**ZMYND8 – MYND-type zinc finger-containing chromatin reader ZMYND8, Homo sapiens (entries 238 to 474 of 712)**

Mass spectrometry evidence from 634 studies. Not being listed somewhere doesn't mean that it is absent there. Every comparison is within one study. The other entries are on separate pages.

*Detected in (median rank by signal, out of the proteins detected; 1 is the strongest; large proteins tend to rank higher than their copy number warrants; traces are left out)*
- SK-N-BE(2) cells (Homo sapiens with Human alphaherpesvirus 3); no. 2600 of 5600 (1 study)
- DAOY cells; no. 3000 of 7000 (1 study)
- MOLM-13 cells; no. 3100 of 7600 (2 studies, 2700 to 3500)
- Huh7 cells; no. 3100 of 7400 (9 studies, middle half 2600 to 3700)
- AML blasts; no. 2700 of 5800 (2 studies, 2300 to 3100)
- U2OS cells; no. 2900 of 6700 (11 studies, middle half 2100 to 3800)
- HL-60 cells; no. 2700 of 5800 (2 studies, 2600 to 2900)
- NLF cells; no. 2200 of 3600 (1 study)
- CHME3 cells; no. 2200 of 3800 (1 study)
- MM.1S cells; no. 2900 of 6400 (6 studies, 1000 to 3700)
- SF188 cells; no. 1900 of 2800 (1 study)
- iPSC-derived podocytes; no. 2100 of 3400 (1 study)
- MCF7-TR cells; no. 2000 of 3100 (1 study)
- iPSC-derived endothelial cells; no. 3000 of 6700 (1 study)
- OVCAR-3 cells; no. 3400 of 8700 (2 studies, 1900 to 4900)
- HEK293T cells; no. 2900 of 6300 (25 studies, middle half 2500 to 3500)
- iPSC-derived cardiomyocytes; no. 3400 of 8600 (2 studies, 1100 to 5700)
- pancreatic cancer cells; no. 2900 of 6300 (3 studies, 1600 to 3300)
- lymphoma cell lines; no. 3500 of 9100 (1 study)
- HaCaT cells; no. 3400 of 8400 (3 studies, 1900 to 3600)
- OECM-1 cells; no. 3000 of 6700 (1 study)
- brainstem organoids; no. 2000 of 3000 (1 study)
- PC-3 cells; no. 3400 of 8300 (2 studies, 3000 to 3700)
- MelJuSo cells; no. 2600 of 5000 (2 studies, 2200 to 3000)
- HFFF-TERT fibroblasts (Homo sapiens with Human betaherpesvirus 5); no. 3100 of 7000 (2 studies)
- dermal microvascular endothelial cells; no. 3000 of 6700 (2 studies, 2300 to 3800)
- bone marrow plasma cells; no. 2900 of 5900 (1 study)
- A375R cells; no. 2800 of 5600 (1 study)
- KG-1a cells; no. 2900 of 6000 (1 study)
- HFFF2 cells; no. 3100 of 6700 (1 study)
- peripheral blood AML blasts; no. 2800 of 5500 (1 study)
- Mono-Mac-6 cells; no. 2900 of 6000 (1 study)
- spleen; no. 2200 of 3200 (1 study)
- MOLT-4 cells; no. 2700 of 5000 (1 study)
- vertebra bone marrow; no. 2800 of 5400 (1 study)
- LM3 cells; no. 2800 of 5300 (1 study)
- luminal progenitor cells; no. 2900 of 5800 (1 study)
- WM239A cells; no. 3200 of 7200 (1 study)
- SW480 cells; no. 3300 of 7400 (6 studies, 1700 to 4400)
- OCI-AML5 cells; no. 2900 of 5900 (1 study)
- peripheral blood leukemia cells; no. 2900 of 5600 (3 studies, 2300 to 3700)
- DKFZ-BT40 cells; no. 2900 of 5600 (1 study)
- neural stem cells; no. 3500 of 8400 (2 studies, 2300 to 4800)
- OCI-AML2 cells; no. 3000 of 6100 (1 study)
- HSMM-C3 cells; no. 2500 of 4100 (1 study)
- astrocytes; no. 2900 of 5600 (1 study)
- 22Rv1 cells; no. 2700 of 5100 (3 studies, 2200 to 4400)
- Flp-In 293 cells; no. 3400 of 7700 (1 study)
- hTERT RPE-1 cells; no. 3400 of 7800 (2 studies, 2700 to 4100)
- MEG-01 cells; no. 3300 of 7300 (2 studies, 3100 to 3500)
- SNU-387 cells; no. 3100 of 6300 (2 studies, 750 to 5400)
- ML-2 cells; no. 3000 of 5800 (1 study)
- mobilized peripheral blood CD34+ cells; no. 3500 of 8300 (1 study)
- CuFi-5 cells; no. 2400 of 3700 (1 study)
- peripheral blood leukocytes; no. 2500 of 4100 (1 study)
- LGG275 astrocytoma cells; no. 2800 of 5300 (1 study)
- colorectal cancer organoids; no. 3100 of 6300 (2 studies, 2300 to 3900)
- skin tumor; no. 3200 of 6500 (1 study)
- ERα-CALUX cells; no. 2700 of 4700 (1 study)
- RPMI-8226 cells; no. 3100 of 6200 (2 studies, 2300 to 3900)
- Ewing sarcoma cells; no. 3400 of 7300 (1 study)
- THP-1 macrophages (Homo sapiens with Vaccinia virus); no. 3400 of 7200 (1 study)
- NCI-H292 cells; no. 3100 of 6000 (1 study)
- GP2d cells; no. 3100 of 6200 (1 study)
- HepAD38 cells; no. 2600 of 4400 (1 study)
- MIA PaCa-2 cells; no. 3100 of 6100 (7 studies, 1600 to 4500)
- CD4+ T cells; no. 3500 of 7700 (2 studies, 2200 to 4900)
- EOL-1 cells; no. 3100 of 5900 (1 study)
- imBMEP-A cells; no. 2400 of 3500 (1 study)
- pancreatic neuroendocrine neoplasm; no. 3400 of 7000 (1 study)
- PLB-985 cells; no. 3100 of 5900 (1 study)
- cultured breast cell line; no. 3400 of 6900 (1 study)
- MFM223 and MDA-MB-231 cells; no. 3400 of 6900 (1 study)
- breast; no. 3100 of 5900 (1 study)
- pluripotent stem cell-derived neurons; no. 2600 of 4100 (1 study)
- H441 cells; no. 3600 of 7600 (3 studies, 1700 to 4000)
- HFFF2 cells (Homo sapiens with Human betaherpesvirus 5); no. 3400 of 6800 (1 study)
- BJ-5ta cells; no. 3300 of 6400 (1 study)
- SKOV3-IP1 cells; no. 3300 of 6300 (1 study)
- choroid plexus organoids; no. 3300 of 6300 (1 study)
- NCI-H1975 cells; no. 3700 of 7900 (1 study)
- cultured cancer cells; no. 3800 of 8300 (1 study)
- telencephalic organoids; no. 3200 of 5900 (1 study)
- U-87 MG cells; no. 3700 of 7900 (2 studies, 2800 to 4600)
- THP-1 macrophages; no. 3100 of 5500 (3 studies, 1100 to 3200)
- mesangial cells; no. 3500 of 6800 (1 study)
- ovarian tumor; no. 3600 of 7300 (3 studies, 2700 to 3700)
- SD-1 cells; no. 3200 of 5700 (1 study)
- keratinocytes; no. 2800 of 4200 (1 study)
- HBEC3-KT cells; no. 2900 of 4600 (1 study)
- MNT-1 cells; no. 3300 of 5800 (2 studies, 2300 to 4300)
- SaOS-2 cells; no. 3600 of 7000 (1 study)
- DKFZ-BT66 cells; no. 3300 of 5700 (1 study)
- iPSC-derived dopaminergic neurons; no. 4100 of 8800 (1 study)
- naive T cells; no. 3300 of 5400 (1 study)
- A549-ACE2 cells (Homo sapiens with Severe acute respiratory syndrome-related coronavirus); no. 3400 of 5700 (1 study)
- aortic endothelial cells; no. 4200 of 8600 (1 study)
- LS174T cells; no. 3500 of 6000 (1 study)
- brain endothelial cells; no. 4200 of 8500 (1 study)
- DLD-1 cells; no. 4000 of 7800 (4 studies, 1400 to 4600)
- pancreatic stellate cells; no. 2900 of 4200 (1 study)
- SK-N-SH cells (Homo sapiens with Severe acute respiratory syndrome coronavirus 2); no. 3100 of 4600 (1 study)
- NCI-H2030 cells; no. 4000 of 7900 (1 study)
- MRC-5 cells (Homo sapiens with Simian adenovirus Y25 with Severe acute respiratory syndrome coronavirus 2); no. 3500 of 5900 (1 study)
- iPSC-derived midbrain progenitor cells; no. 3700 of 6700 (1 study)
- T-REx-293 cells; no. 3800 of 7100 (2 studies, 3400 to 4300)
- valve interstitial cells; no. 4000 of 7600 (1 study)
- Capan-2 cells; no. 3200 of 4900 (1 study)
- HUVEC; no. 4000 of 7500 (4 studies, 2900 to 4500)
- leukemic stem/progenitor cells; no. 4100 of 7800 (1 study)
- QBI-293 cells; no. 3800 of 7000 (1 study)
- blood neutrophils; no. 3200 of 5000 (1 study)
- PANC-1 cells; no. 4100 of 7800 (3 studies, 2700 to 4100)
- HCT116 cells; no. 3800 of 6700 (15 studies, middle half 3300 to 3900)
- MRC-5 cells; no. 3600 of 5900 (1 study)
- EGI-1 cells; no. 3500 of 5800 (1 study)
- Jurkat cells; no. 3800 of 6800 (11 studies, middle half 2200 to 4100)
- N/TERT keratinocytes; no. 3200 of 4700 (1 study)
- esophagus; no. 3600 of 6000 (1 study)
- HEK293T cells (Homo sapiens with Severe acute respiratory syndrome coronavirus 2); no. 3400 of 5200 (1 study)
- BT40 cells; no. 3200 of 4600 (1 study)
- SK-MEL-2 cells; no. 3800 of 6600 (1 study)
- LPS141 cells; no. 3900 of 6600 (1 study)
- breast tumor; no. 3200 of 4600 (1 study)
- pancreatic tumor; no. 4300 of 8200 (2 studies, 3700 to 5000)
- SCaBER cells; no. 3500 of 5400 (1 study)
- HEK293 Flp-In cells; no. 4400 of 8400 (1 study)
- lung endothelial cells; no. 4400 of 8500 (1 study)
- brain microvascular endothelial cells; no. 3800 of 6300 (2 studies, 3100 to 4500)
- liver endothelial cells; no. 4400 of 8400 (1 study)
- SW620 cells; no. 4000 of 6800 (3 studies, 1700 to 4200)
- SKM-1 cells; no. 3800 of 6000 (1 study)
- dentate gyrus; no. 3400 of 4900 (1 study)
- aortic smooth muscle cells; no. 3600 of 5300 (1 study)
- kidney endothelial cells; no. 4500 of 8500 (1 study)
- A549 cells (Homo sapiens with Influenza B virus); no. 3600 of 5300 (1 study)
- blood outgrowth endothelial cells; no. 4500 of 8300 (1 study)
- brain; no. 3900 of 6300 (1 study)
- iPSC-derived astrocytes; no. 4100 of 6900 (3 studies, 3600 to 4700)
- iPSC-derived midbrain dopaminergic neurons; no. 4100 of 6800 (2 studies)
- AC16 cells; no. 4000 of 6500 (2 studies, 3800 to 4200)
- SW1463 cells; no. 4600 of 8600 (1 study)
- tumor pericytes; no. 3700 of 5600 (1 study)
- colorectal tumor; no. 4500 of 8000 (2 studies, 4000 to 5000)
- memory T cells; no. 3800 of 5500 (1 study)
- synovial membrane; no. 4200 of 7000 (1 study)
- glioma stem cells; no. 4700 of 8500 (2 studies, 3200 to 6200)
- midbrain organoids; no. 4100 of 6300 (1 study)
- prostate cancer cells; no. 4700 of 8400 (2 studies, 3900 to 5500)
- cardiac endothelial cells; no. 4700 of 8400 (1 study)
- pancreatic islets; no. 4300 of 6900 (1 study)
- patient-derived tumoroids; no. 4200 of 6600 (1 study)
- endothelial colony forming cells; no. 4700 of 8300 (1 study)
- HMy2.C1R cells; no. 4600 of 7700 (1 study)
- colon organoids; no. 4500 of 7500 (1 study)
- BLM cells; no. 4600 of 7700 (1 study)
- cardiac organoids; no. 4300 of 6600 (1 study)
- organotypic epidermis; no. 4300 of 6700 (1 study)
- prefrontal cortex; no. 4900 of 8500 (1 study)
- melanoma; no. 4500 of 7300 (1 study)
- umbilical vein endothelial cells; no. 4100 of 6000 (2 studies, 3600 to 4700)
- cholangiocytes; no. 4600 of 7500 (1 study)
- liver metastasis; no. 4500 of 7000 (1 study)
- CD8+ CAR-T cells; no. 4300 of 6400 (1 study)
- KM12SM cells; no. 4400 of 6700 (1 study)
- DU145 cells; no. 4200 of 6000 (1 study)
- EBC-1 cells; no. 4600 of 7100 (1 study)
- articular chondrocytes; no. 4600 of 7200 (1 study)
- pancreas; no. 4300 of 6200 (1 study)
- placenta barrier model; no. 4700 of 7000 (1 study)
- exocrine pancreas; no. 4600 of 6700 (1 study)
- head and neck squamous cell carcinoma tumor; no. 5400 of 9200 (1 study)
- fibroblasts (Homo sapiens with human cytomegalovirus); no. 4600 of 6600 (1 study)

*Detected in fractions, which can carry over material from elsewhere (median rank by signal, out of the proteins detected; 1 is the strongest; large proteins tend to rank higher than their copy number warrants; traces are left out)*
- Huh7 cells, nucleus; no. 170 of 4200 (1 study)
- RPE1 cells, chromatin; no. 360 of 4600 (1 study)
- fibroblasts, nucleus; no. 800 of 6600 (1 study)
- HEK293 cells, chromatin; no. 680 of 4500 (1 study)
- fibroblasts, nucleus (Homo sapiens with Murine respirovirus); no. 860 of 6600 (1 study)
- KBM-7 cells, chromatin; no. 680 of 3200 (1 study)
- HCT116 cells, nucleus; no. 740 of 2700 (1 study)
- K562 cells, NP-40-soluble fraction; no. 1200 of 5400 (1 study)
- glioblastoma cells, mitochondria-associated membranes; no. 1600 of 7500 (1 study)

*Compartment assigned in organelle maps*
- nucleus; NCI-H1568 cells, NCI-H2009 cells, NCI-H727 cells, HEK293 cells, iNeurons
- chromatin; U2OS cells, A549 cells
- nucleus, including speckles; HCC827 cells, NCI-H322 cells

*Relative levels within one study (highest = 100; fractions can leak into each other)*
- HCC1569 cells 100, LCC2 cells 93, MCF7 cells 92, HCC70 cells 88, down to HCC1937 cells 52
- SUM185PE cells 100, MDA-MB-453 cells 47, HCC1937 cells 39, BT-549 cells 37, down to HCC2157 cells 20
- embryoid bodies 100, induced pluripotent stem cells 90, foreskin fibroblasts 30
- induced pluripotent stem cells 100, HT-29 cells 65, RKO cells 33
- embryonic stem cells 100, embryoid bodies 93, foreskin fibroblasts 47
- embryonic stem cells 100, embryoid bodies 82, foreskin fibroblasts 51
- RS4;11 cells 100, SET-2 cells 96, HEL92.1.7 cells 85, UT-7 cells 83, down to SKM-1 cells 24
- A375 cells 100, RPMI-7951 cells 93, G-361 cells 61, SK-MEL-3 cells 52, down to SK-MEL-1 cells 44
- embryonic stem cells 100, 2102Ep cells 70
- induced pluripotent stem cells 100, iPSC-derived endothelial cells 9, HUVEC 7
- MCF7 cells 100, SK-MEL-147 cells 81, K562 cells 79, SK-MEL-2 cells 71, down to Jurkat cells 26
- fractions of neural stem cells: nucleus 100, whole 12, cytosol 2

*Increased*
- HIV-1 and SARS-CoV-2 co-infection vs mock — primary human brain astrocytes cultured from healthy cortical tissue — 1.4x (n=3)
- 3D culture vs 2D culture — human C3A hepatocellular carcinoma cells — 1.7x (n=3)
- cPDS vs untreated — human HEK293T cells — 1.5x (n=5)
- 25 µM mitragynine (24 h) vs DMSO vehicle — human HT-29 colorectal adenocarcinoma cells — 1.6x (n=5)
- 50 µM mitragynine (24 h) vs DMSO vehicle — human HT-29 colorectal adenocarcinoma cells — 1.7x (n=5)
- day 5 vs day 3 of doxycycline-induced NGN3 differentiation — human NGN3-inducible iPSC-derived neurons (NGN3m line) differentiated in culture — 1.5x (n=3)
- chronic BRAF-inhibitor resistant vs parental, both DMSO-treated — human K029A melanoma cells — 1.5x (n=3)
- PUM2 siRNA vs non-targeting siRNA — human KGN granulosa tumor cells — 1.7x (n=3)
- day 15 of differentiation vs day 0, wild type — human LUHMES cells differentiated towards neurons in culture — 2x (n=3)

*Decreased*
- A922500 (DGAT1 inhibitor, 72 h) vs untreated — human A375 melanoma cells — 1.5x (n=3)
- osteogenic induction for 14 days vs growth medium (day 0), mock control cells — human ASC/TERT1 adipose-derived mesenchymal stem cells carrying an empty vector — 1.7x (n=3)
- EBV infection (2 days) vs uninfected — primary B cells isolated from human peripheral blood and cultured — 1.4x (n=3)
- EBV infection (4 days) vs uninfected — primary B cells isolated from human peripheral blood and cultured — 1.4x (n=3)
- hESC-macrophage engraftment vs no macrophages, day 14 — engineered cardiac microtissues from human embryonic stem cell-derived cardiomyocytes and fibroblasts — 1.8x (n=9)
- day 43 vs day 0 of differentiation — human cerebral organoids derived from stem cells — 1.5x (n=4)
- day 70 vs day 0 of differentiation — human cerebral organoids derived from stem cells — 1.7x (n=4)
- day 120 vs day 0 of differentiation — human cerebral organoids derived from stem cells — 1.8x (n=4)
- cortical organoids (IDMA medium) vs undifferentiated iPSCs — 10-week cortical organoids differentiated from human induced pluripotent stem cells vs human induced pluripotent stem cells (UCLiOO017-A-1 line) — 2.2x (n=3)
- cortical organoids (BrainPhys medium) vs undifferentiated iPSCs — 10-week cortical organoids differentiated from human induced pluripotent stem cells vs human induced pluripotent stem cells (UCLiOO017-A-1 line) — 2.8x (n=3)
- 5 µM FRB44 vs untreated — patient-derived GNS166 glioma stem cells cultured as adherent neural stem cell cultures — 1.6x (n=4)
- 5 µM FRB56 vs untreated — patient-derived GNS166 glioma stem cells cultured as adherent neural stem cell cultures — 1.8x (n=4)
- ATP5F1B knockout vs wild type — human HEK293 cells — 1.5x (n=3)
- MG132 vs DMSO in cysteine-free medium — human HEK293T cells — 1.6x (n=4)
- miR-940 overexpression vs control pre-miR transfection — human HT-1080 fibrosarcoma cells — 2x (n=4)
- ionizing radiation-induced senescence vs proliferating cells — human hTERT RPE-1 retinal pigment epithelial cells — 2.2x (n=4)
- day 7 vs day 0 of differentiation — human imBMEP-A immortalized bone marrow erythroid progenitor cells — 2x (n=8)
- Inflachromene (5 days) vs untreated — proliferative early-passage human IMR90 lung fibroblasts — 1.6x (n=3)
- Ngn2-induced neurons (18 days) vs hiPSCs — human hiPSC-derived Ngn2-induced neurons vs human hiPSCs — 1.8x (n=2)
- day 1 vs day 0 of neuronal differentiation — H9 human embryonic stem cells differentiating into induced neurons by NGN2 induction — 2x (n=2)
- day 2 vs day 0 of neuronal differentiation — H9 human embryonic stem cells differentiating into induced neurons by NGN2 induction — 2.2x (n=2)
- day 4 vs day 0 of neuronal differentiation — H9 human embryonic stem cells differentiating into induced neurons by NGN2 induction — 2.1x (n=2)
- day 6 vs day 0 of neuronal differentiation — H9 human embryonic stem cells differentiating into induced neurons by NGN2 induction — 2.5x (n=2); this study has 3 more such comparisons
- day 15 vs day 9 of differentiation — human iPSC-derived NGN2-induced glial-free excitatory neurons (igNeurons) differentiated from iPSCs — 2.1x (n=3)
- day 40 neurons vs undifferentiated iPSCs — human iPSC-derived NGN2-induced glial-free excitatory neurons (igNeurons) differentiated from iPSCs — 1.7x (n=3)
- day 14 of neuronal induction vs undifferentiated iPSCs — human iPSC-derived cells carrying doxycycline-inducible NGN2, cultured feeder-free — 1.6x (n=3)
- iPSC 201B7 vs parental dermal fibroblasts — human induced pluripotent stem cells 201B7 vs human dermal fibroblasts HDF1388 in culture — 2.7x (n=3)
- day 60 vs day 5 of maturation, wild type — human iPSC-derived cardiomyocytes — 7.4x (n=3)
- day 60 vs day 5 of maturation, cTnC D65A mutant — human iPSC-derived cardiomyocytes — 3.6x (n=3)
- iPSC-derived endothelial cells (day 21) vs undifferentiated iPSCs — human iPSC-derived endothelial cells vs human induced pluripotent stem cells — 9.2x (n=3)
- day 17 of differentiation vs day 0 — human induced pluripotent stem cells differentiated into keratinocytes in culture — 2.4x (n=5)